Proteome change in human KOLF2.1J iPSCs after 3 days of neuronal differentiation (1 to 331 of 2980)

Human KOLF2.1J induced pluripotent stem cells were induced to differentiate into neurons. Cells at day 3 are compared with undifferentiated cells at day 0. Whole-cell proteomes were measured by label-free FAIMS data-independent acquisition mass spectrometry.

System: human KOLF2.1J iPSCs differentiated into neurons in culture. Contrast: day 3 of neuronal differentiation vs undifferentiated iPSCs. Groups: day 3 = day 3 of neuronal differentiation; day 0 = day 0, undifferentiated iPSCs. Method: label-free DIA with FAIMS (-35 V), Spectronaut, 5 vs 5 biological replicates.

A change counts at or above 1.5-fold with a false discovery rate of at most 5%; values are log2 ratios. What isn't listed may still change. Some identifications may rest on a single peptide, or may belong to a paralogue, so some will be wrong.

Of 8180 proteins compared, 1512 were higher and 1468 lower in “day 3” than in “day 0”.

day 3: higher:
gene,description,log2_fold_change,consistent_replicates
ZEB1,Zinc finger E-box-binding homeobox 1,+13.6,5/5
ZBTB18,Zinc finger and BTB domain-containing protein 18,+13.3,5/5
KIAA0513,Uncharacterized protein KIAA0513,+11.9,5/5
POU4F1,"POU domain, class 4, transcription factor 1",+11.3,5/5
GFRA1,GDNF family receptor alpha-1,+10.9,5/5
SNAP25,Synaptosomal-associated protein 25,+10.2,5/5
FRMPD1,FERM and PDZ domain-containing protein 1,+10.1,5/5
DMRTA1,Doublesex- and mab-3-related transcription factor A1,+9.0,5/5
SH2D3C,SH2 domain-containing protein 3C,+8.9,3/3
INPP1,Inositol polyphosphate 1-phosphatase,+8.7,5/5
HAPLN4,Hyaluronan and proteoglycan link protein 4,+8.6,5/5
ITGA9,Integrin alpha-9,+8.6,5/5
KCNT2,Potassium channel subfamily T member 2,+8.1,2/2
FRY,Protein furry homolog,+8.1,4/4
MFNG,"Beta-1,3-N-acetylglucosaminyltransferase manic fringe",+7.8,5/5
KCNH2,Voltage-gated inwardly rectifying potassium channel KCNH2,+7.6,5/5
ARHGAP9,Rho GTPase-activating protein 9,+7.3,5/5
MTHFSD,Methenyltetrahydrofolate synthase domain-containing protein,+7.2,5/5
LGI4,Leucine-rich repeat LGI family member 4,+7.1,4/4
PLXNA3,Plexin-A3,+7.0,5/5
CARMIL3,"Capping protein, Arp2/3 and myosin-I linker protein 3",+6.7,5/5
FAM171B,Protein FAM171B,+6.6,4/4
EBF3,Transcription factor COE3,+6.5,5/5
ZNF778,Zinc finger protein 778,+6.4,5/5
THBS3,Thrombospondin-3,+6.4,5/5
PLEKHH3,Pleckstrin homology domain-containing family H member 3,+6.0,4/4
INA,Alpha-internexin,+6.0,5/5
LRFN1,Leucine-rich repeat and fibronectin type III domain-containing protein 1,+5.8,5/5
BTBD17,BTB/POZ domain-containing protein 17,+5.6,5/5
DLL3,Delta-like protein 3,+5.3,5/5
ZEB2,Zinc finger E-box-binding homeobox 2,+5.3,5/5
NECAB2,N-terminal EF-hand calcium-binding protein 2,+5.1,5/5
SUSD2,Sushi domain-containing protein 2,+5.1,5/5
ASIC1,Acid-sensing ion channel 1,+4.8,5/5
PCBP4,Poly(rC)-binding protein 4,+4.8,5/5
PRR3,Proline-rich protein 3,+4.7,5/5
TAGLN3,Transgelin-3,+4.6,5/5
NDRG1,Protein NDRG1,+4.5,5/5
PALM,Paralemmin-1,+4.5,5/5
GATM,"Glycine amidinotransferase, mitochondrial",+4.4,5/5
DCX,Neuronal migration protein doublecortin,+4.4,5/5
NEFL,Neurofilament light polypeptide,+4.4,5/5
HOMER3,Homer protein homolog 3,+4.3,5/5
CNTN2,Contactin-2,+4.3,5/5
GLIPR2,Golgi-associated plant pathogenesis-related protein 1,+4.3,5/5
NCAM1,Neural cell adhesion molecule 1,+4.2,5/5
CD99L2,CD99 antigen-like protein 2,+4.2,5/5
PPP1R14A,Protein phosphatase 1 regulatory subunit 14A,+4.2,5/5
CADPS,Calcium-dependent secretion activator 1,+4.2,5/5
SLC4A8,Electroneutral sodium bicarbonate exchanger 1,+4.1,5/5
TMOD2,Tropomodulin-2,+4.0,5/5
RAB38,Ras-related protein Rab-38,+3.9,5/5
MAPK8IP2,C-Jun-amino-terminal kinase-interacting protein 2,+3.9,5/5
FUT1,"Galactoside alpha-(1,2)-fucosyltransferase 1",+3.9,5/5
SYP,Synaptophysin,+3.9,5/5
RIPOR1,Rho family-interacting cell polarization regulator 1,+3.9,5/5
CCDC167,Coiled-coil domain-containing protein 167,+3.9,5/5
SYT7,Synaptotagmin-7,+3.9,5/5
HRC,Sarcoplasmic reticulum histidine-rich calcium-binding protein,+3.8,5/5
ELAPOR2,Endosome/lysosome-associated apoptosis and autophagy regulator family member 2,+3.8,5/5
NPTX1,Neuronal pentraxin-1,+3.8,5/5
MAP1A,Microtubule-associated protein 1A,+3.8,5/5
STBD1,Starch-binding domain-containing protein 1,+3.8,5/5
NPR2,Atrial natriuretic peptide receptor 2,+3.7,5/5
CRYBG3,Very large A-kinase anchor protein,+3.6,5/5
KCTD12,BTB/POZ domain-containing protein KCTD12,+3.6,5/5
ASS1,Argininosuccinate synthase,+3.6,5/5
TECPR1,Tectonin beta-propeller repeat-containing protein 1,+3.6,5/5
PLXNA2,Plexin-A2,+3.6,5/5
SOX5,Transcription factor SOX-5,+3.6,5/5
AFAP1,Actin filament-associated protein 1,+3.6,5/5
PRKG1,cGMP-dependent protein kinase 1,+3.6,5/5
KIRREL2,Kin of IRRE-like protein 2,+3.6,5/5
EPB41L3,Band 4.1-like protein 3,+3.5,5/5
NAPB,Beta-soluble NSF attachment protein,+3.5,5/5
IGFBPL1,Insulin-like growth factor-binding protein-like 1,+3.5,5/5
FLNC,Filamin-C,+3.5,5/5
THSD7A,Thrombospondin type-1 domain-containing protein 7A,+3.5,5/5
HECW2,E3 ubiquitin-protein ligase HECW2,+3.5,5/5
ELAVL2,ELAV-like protein 2,+3.5,5/5
DPYSL4,Dihydropyrimidinase-related protein 4,+3.5,5/5
RAI1,Retinoic acid-induced protein 1,+3.4,5/5
SDK2,Protein sidekick-2,+3.4,5/5

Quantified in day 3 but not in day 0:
gene,protein,replicates_detected
ELAVL3,ELAV-like protein 3,5/5
CNRIP1,CB1 cannabinoid receptor-interacting protein 1,5/5
S100A1,Protein S100-A1,5/5
EBF2,Transcription factor COE2,5/5
CLVS1,Clavesin-1,5/5
NHLH1/NHLH2,Helix-loop-helix protein 1,5/5
CELF3,CUGBP Elav-like family member 3,5/5
GRK5,G protein-coupled receptor kinase 5,5/5
ELOVL2,Very long chain fatty acid elongase 2,4/5
CPLX2,Complexin-2,5/5
NPTX2,Neuronal pentraxin-2,5/5
ELAVL4,ELAV-like protein 4,5/5
HEYL,Hairy/enhancer-of-split related with YRPW motif-like protein,5/5
PTGS1,Prostaglandin G/H synthase 1,5/5
CXXC4,CXXC-type zinc finger protein 4,5/5
PNMA2,Paraneoplastic antigen Ma2,5/5
REEP1,Receptor expression-enhancing protein 1,5/5
FOXP2,Forkhead box protein P2,5/5
DACH1,Dachshund homolog 1,5/5
FBXL7,F-box/LRR-repeat protein 7,5/5
SRRM4,Serine/arginine repetitive matrix protein 4,5/5
PAX3,Paired box protein Pax-3,5/5
CCDC92,Coiled-coil domain-containing protein 92,5/5
PROX1,Prospero homeobox protein 1,5/5
ZNF385D,Zinc finger protein 385D,5/5
MYL4,Myosin light chain 4,5/5
CPLX1,Complexin-1,5/5
GOLGA7B,Golgin subfamily A member 7B,5/5
NANOS1,Nanos homolog 1,5/5
NEUROD4,Neurogenic differentiation factor 4,5/5
NTRK1,High affinity nerve growth factor receptor,5/5
VASH1,Tubulinyl-Tyr carboxypeptidase 1,5/5
TAMALIN,Protein TAMALIN,5/5
USP30,Ubiquitin carboxyl-terminal hydrolase 30,5/5
PDE1A,"Dual specificity calcium/calmodulin-dependent 3',5'-cyclic nucleotide phosphodiesterase 1A",5/5
P2RX3,P2X purinoceptor 3,5/5
MUSTN1,Musculoskeletal embryonic nuclear protein 1,5/5
PPP1R3E,Protein phosphatase 1 regulatory subunit 3E,5/5
RIN2,Ras and Rab interactor 2,5/5
ARHGEF25,Rho guanine nucleotide exchange factor 25,5/5
OTULINL,Inactive ubiquitin thioesterase OTULINL,5/5
HGSNAT,Heparan-alpha-glucosaminide N-acetyltransferase,5/5
KCNQ2,Potassium voltage-gated channel subfamily KQT member 2,4/5
CDH6,Cadherin-6,5/5
SLFN5,Schlafen family member 5,5/5
ST8SIA2,"Alpha-2,8-sialyltransferase 8B",4/5
ZHX1,Zinc fingers and homeoboxes protein 1,5/5
PABPC5,Polyadenylate-binding protein 5,5/5
GABBR2,Gamma-aminobutyric acid type B receptor subunit 2,5/5
TMEM175,Endosomal/lysosomal proton channel TMEM175,5/5
GGT5,Glutathione hydrolase 5 proenzyme,5/5
SLC18A3,Vesicular acetylcholine transporter,5/5
SLC1A2,Excitatory amino acid transporter 2,5/5
RHBDL3,Rhomboid-related protein 3,5/5
DYRK1B,Dual specificity tyrosine-phosphorylation-regulated kinase 1B,5/5
LMOD1,Leiomodin-1,4/5
POMT1,Protein O-mannosyl-transferase 1,5/5
INVS,Inversin,5/5
TMTC4,Protein O-mannosyl-transferase TMTC4,5/5
PBLD,Phenazine biosynthesis-like domain-containing protein,5/5
EIF4E3,Eukaryotic translation initiation factor 4E type 3,5/5
CNTN6,Contactin-6,5/5
FIGNL2,Fidgetin-like protein 2,5/5
TMEM132E,Transmembrane protein 132E,4/5
MEGF6,Multiple epidermal growth factor-like domains protein 6,5/5
SYNE3,Nesprin-3,5/5
PLPPR2,Phospholipid phosphatase-related protein type 2,4/5
SSTR2,Somatostatin receptor type 2,5/5
PLCXD2,PI-PLC X domain-containing protein 2,4/5
LHX5,LIM/homeobox protein Lhx5,5/5
PRMT8,Protein arginine N-methyltransferase 8,5/5
PAX5,Paired box protein Pax-5,5/5
ME3,"NADP-dependent malic enzyme, mitochondrial",4/5
PCSK5,Proprotein convertase subtilisin/kexin type 5,5/5
CSGALNACT2,Chondroitin sulfate N-acetylgalactosaminyltransferase 2,4/5
FAM20C,Extracellular serine/threonine protein kinase FAM20C,4/5
NOS3,Nitric oxide synthase 3,4/5
CELF4,CUGBP Elav-like family member 4,5/5
NAAA,N-acylethanolamine-hydrolyzing acid amidase,5/5
TNFRSF19,Tumor necrosis factor receptor superfamily member 19,5/5
GATA1/GATA2,Erythroid transcription factor,5/5
HDAC9,Histone deacetylase 9,4/5
ZBTB16,Zinc finger and BTB domain-containing protein 16,5/5

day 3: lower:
gene,description,log2_fold_change,consistent_replicates
SCNN1A,Epithelial sodium channel subunit alpha,-13.1,2/2
HTATIP2,Protein HTATIP2,-11.9,2/2
LMO7,LIM domain 7,-9.7,4/4
ZNF888,Zinc finger protein 888,-8.5,4/4
DUSP6,Dual specificity protein phosphatase 6,-7.5,2/2
CGAS,Cyclic GMP-AMP synthase,-7.3,4/4
PATJ,InaD-like protein,-7.2,2/2
SARG,Specifically androgen-regulated gene protein,-7.0,2/2
OSER1,Oxidative stress-responsive serine-rich protein 1,-6.7,4/4
RBM47,RNA-binding protein 47,-5.8,4/4
FOXO1,Forkhead box protein O1,-5.2,3/3
TNIK,TRAF2 and NCK-interacting protein kinase,-4.8,5/5
ESRP2,Epithelial splicing regulatory protein 2,-4.8,5/5
DPPA2,Developmental pluripotency-associated protein 2,-4.6,2/2
ESRP1,Epithelial splicing regulatory protein 1,-4.4,5/5
SPINT1,Kunitz-type protease inhibitor 1,-4.4,4/4
EPCAM,Epithelial cell adhesion molecule,-4.3,5/5
POU5F1,"POU domain, class 5, transcription factor 1",-4.2,5/5
TRHDE,Thyrotropin-releasing hormone-degrading ectoenzyme,-4.2,5/5
ANOS1,Anosmin-1,-4.2,5/5
CDH1,Cadherin-1,-4.1,5/5
FBLIM1,Filamin-binding LIM protein 1,-4.1,5/5
TRIML2,Probable E3 ubiquitin-protein ligase TRIML2,-4.0,3/3
MMP25,Matrix metalloproteinase-25,-3.9,4/4
LCK,Tyrosine-protein kinase Lck,-3.9,4/4
ERRFI1,ERBB receptor feedback inhibitor 1,-3.9,3/3
OCLN,Occludin,-3.9,4/4
GRB7,Growth factor receptor-bound protein 7,-3.8,4/4
FAM124A,Protein FAM124A,-3.8,5/5
DSG2,Desmoglein-2,-3.8,5/5
PCDH1,Protocadherin-1,-3.8,5/5
PMAIP1,Phorbol-12-myristate-13-acetate-induced protein 1,-3.7,5/5
KCTD14,BTB/POZ domain-containing protein KCTD14,-3.7,5/5
FERMT1,Fermitin family homolog 1,-3.6,5/5
SPINT2,Kunitz-type protease inhibitor 2,-3.6,4/4
SLC7A3,Cationic amino acid transporter 3,-3.6,5/5
L1TD1,LINE-1 type transposase domain-containing protein 1,-3.6,5/5
B4GALNT1,"Beta-1,4 N-acetylgalactosaminyltransferase 1",-3.6,5/5
CLDN6,Claudin-6,-3.6,5/5
MCL1,Induced myeloid leukemia cell differentiation protein Mcl-1,-3.6,3/3
ZIC5,Zinc finger protein ZIC 5,-3.6,3/3
APOL2,Apolipoprotein L2,-3.6,2/2
ARHGAP8,Rho GTPase-activating protein 8,-3.5,4/4
TDRP,Testis development-related protein,-3.5,4/4
POLR3G,DNA-directed RNA polymerase III subunit RPC7,-3.5,5/5
RBPMS,RNA-binding protein with multiple splicing,-3.4,2/2
VRTN,Vertnin,-3.3,5/5
IFITM3,Interferon-induced transmembrane protein 3,-3.3,2/2
SEC14L4,SEC14-like protein 4,-3.3,2/2
IGSF1,Immunoglobulin superfamily member 1,-3.3,3/3
UNC93B1,Protein unc-93 homolog B1,-3.2,4/4
N4BP3,NEDD4-binding protein 3,-3.2,3/3
ZNF483,Zinc finger protein 483,-3.2,5/5
IDO1,"Indoleamine 2,3-dioxygenase 1",-3.2,2/2
CCNB1,G2/mitotic-specific cyclin-B1,-3.2,5/5
PAWR,PRKC apoptosis WT1 regulator protein,-3.2,5/5
PTPRZ1,Receptor-type tyrosine-protein phosphatase zeta,-3.1,5/5
PPM1H,Protein phosphatase 1H,-3.1,5/5
AXL,Tyrosine-protein kinase receptor UFO,-3.1,3/3
FAM217B,Protein FAM217B,-3.0,5/5
RPS29,Small ribosomal subunit protein uS14,-3.0,3/3
LARGE2,Xylosyl- and glucuronyltransferase LARGE2,-3.0,4/4
VIL1,Villin-1,-3.0,3/3
EPHA1,Ephrin type-A receptor 1,-3.0,5/5
F11R,Junctional adhesion molecule A,-3.0,5/5
HOOK1,Protein Hook homolog 1,-3.0,5/5
MAP7,Ensconsin,-3.0,5/5
IKBKE,Inhibitor of nuclear factor kappa-B kinase subunit epsilon,-3.0,2/2
DNMT3B,DNA (cytosine-5)-methyltransferase 3B,-3.0,5/5
ITM2C,Integral membrane protein 2C,-3.0,5/5
SCMH1,Polycomb protein SCMH1,-3.0,5/5
AP3S2,AP-3 complex subunit sigma-2,-2.9,5/5
CDC6,Cell division control protein 6 homolog,-2.9,5/5
ITGB5,Integrin beta-5,-2.9,5/5
SOX13,Transcription factor SOX-13,-2.9,5/5
ITGA6,Integrin alpha-6,-2.9,5/5
MYL11,Myosin regulatory light chain 11,-2.8,3/3
DNMT3A,DNA (cytosine-5)-methyltransferase 3A,-2.8,5/5
SDC4,Syndecan-4,-2.8,5/5
SFRP2,Secreted frizzled-related protein 2,-2.8,5/5
ZNF398,Zinc finger protein 398,-2.8,3/3
PODXL,Podocalyxin,-2.8,3/3

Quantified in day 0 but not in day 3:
gene_name,protein_name,replicates_detected
CRYM,Ketimine reductase mu-crystallin,5/5
TRIM47,E3 ubiquitin-protein ligase TRIM47,5/5
LRAT,Lecithin retinol acyltransferase,5/5
TNK1,Non-receptor tyrosine-protein kinase TNK1,5/5
PIM2,Serine/threonine-protein kinase pim-2,5/5
C6orf132,Uncharacterized protein C6orf132,5/5
CLDN7,Claudin-7,5/5
KRTCAP3,Keratinocyte-associated protein 3,5/5
TCN2,Transcobalamin-2,5/5
PNMA3,Paraneoplastic antigen Ma3,5/5
PDZD4,PDZ domain-containing protein 4,5/5
SIGIRR,Single Ig IL-1-related receptor,5/5
SLC7A2,Cationic amino acid transporter 2,5/5
SLC38A2,Sodium-coupled neutral amino acid symporter 2,5/5
IRF6,Interferon regulatory factor 6,5/5
NTM,Neurotrimin,4/5
GPR143,G-protein coupled receptor 143,5/5
NHERF2,Na(+)/H(+) exchange regulatory cofactor NHE-RF2,5/5
ERVH48-1,Suppressyn,5/5
PRSS8,Prostasin,5/5
CPXM2,Inactive carboxypeptidase-like protein X2,5/5
ETV4,ETS translocation variant 4,5/5
COL5A2,Collagen alpha-2(V) chain,5/5
AIFM2,Ferroptosis suppressor protein 1,5/5
ST14,Suppressor of tumorigenicity 14 protein,5/5
TPBG,Trophoblast glycoprotein,5/5
FOXD3,Forkhead box protein D3,5/5
RASGRP2,RAS guanyl-releasing protein 2,5/5
UGT3A2,UDP-glucuronosyltransferase 3A2,5/5
TOR4A,Torsin-4A,5/5
ELMO3,Engulfment and cell motility protein 3,5/5
SCN9A,Sodium channel protein type 9 subunit alpha,4/5
CA8,Carbonic anhydrase-related protein,4/5
MAPK6,Mitogen-activated protein kinase 6,5/5
SEMA4B,Semaphorin-4B,5/5
ARHGEF5,Rho guanine nucleotide exchange factor 5,5/5
ZIC3,Zinc finger protein ZIC 3,5/5
CHST6,Carbohydrate sulfotransferase 6,5/5
FAM110C,Protein FAM110C,5/5
ERVMER34-1,Endogenous retroviral envelope protein HEMO,5/5
ARC,Activity-regulated cytoskeleton-associated protein,5/5
MET,Hepatocyte growth factor receptor,5/5
COL14A1,Collagen alpha-1(XIV) chain,5/5
WIPF3,WAS/WASL-interacting protein family member 3,5/5
DDX25,ATP-dependent RNA helicase DDX25,5/5
SHANK2,,5/5
ZNF525,Zinc finger protein 525,4/5
KLHDC7A,Kelch domain-containing protein 7A,5/5
ZFP42,Zinc finger protein 42 homolog,5/5
IGLON5,IgLON family member 5,5/5
APOBEC3D/APOBEC3B,DNA dC->dU-editing enzyme APOBEC-3D,5/5
MT1HL1/MT1H,Metallothionein 1H-like protein 1,4/5
CRYGD,Gamma-crystallin D,5/5
EDNRB,Endothelin receptor type B,4/5
MATN2,Matrilin-2,5/5
SPATA24,Spermatogenesis-associated protein 24,5/5
CD44,CD44 antigen,5/5
PNPLA2,Patatin-like phospholipase domain-containing protein 2,4/5
CNN1,Calponin-1,5/5
AMPD3,AMP deaminase 3,5/5
TNFRSF10A,Tumor necrosis factor receptor superfamily member 10A,5/5
KCNK5,Potassium channel subfamily K member 5,5/5
SNX10,Sorting nexin-10,5/5
GRID2,"Glutamate receptor ionotropic, delta-2",5/5
CYB5A,Cytochrome b5,5/5
GRB14,Growth factor receptor-bound protein 14,5/5
RARRES2,Retinoic acid receptor responder protein 2,5/5
IQSEC2,IQ motif and SEC7 domain-containing protein 2,5/5
ERBB3,Receptor tyrosine-protein kinase erbB-3,5/5
EMX1,Homeobox protein EMX1,5/5
SH3GL3,Endophilin-A3,4/5
GAL3ST3,Galactose-3-O-sulfotransferase 3,5/5
FBXO46,F-box only protein 46,5/5
CDC42BPG,Serine/threonine-protein kinase MRCK gamma,5/5
PACSIN1,Protein kinase C and casein kinase substrate in neurons protein 1,5/5
PCSK9,Proprotein convertase subtilisin/kexin type 9,4/5
NLGN4Y,"Neuroligin-4, Y-linked",5/5
GLI1,Zinc finger protein GLI1,4/5
SLC43A1,Large neutral amino acids transporter small subunit 3,4/5
DLGAP1,Disks large-associated protein 1,5/5
UTF1,Undifferentiated embryonic cell transcription factor 1,5/5
PKP3,Plakophilin-3,5/5
SLC19A3,Thiamine transporter 2,5/5

Pluripotency factors (POU5F1/OCT4, DPPA2, PRDM14) and epithelial junction proteins (EPCAM, E-cadherin, occludin, claudin-7) fall. Early neuronal regulators and markers (POU4F1, ELAVL3/4, NHLH1/2, EBF2/3, SNAP25, alpha-internexin) appear. The largest fold values arise where a protein is near the detection limit in one group, so their exact size is imprecise.